# Danio rerio mRNA(cytosine(6666)) deaminase (apobec2b) [D2D565]

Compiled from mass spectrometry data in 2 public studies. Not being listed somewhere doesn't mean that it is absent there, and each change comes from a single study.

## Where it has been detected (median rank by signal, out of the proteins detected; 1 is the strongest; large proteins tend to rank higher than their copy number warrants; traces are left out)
PAC2 cells: no. 1800 of 6400 (1 study)
ventricle: no. 2500 of 5000 (1 study)

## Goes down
zebrafish PAC2 embryonic cell line cultured cells | day 28 (late stationary phase) vs day 4 (early exponential phase) | 1.7x (n=3)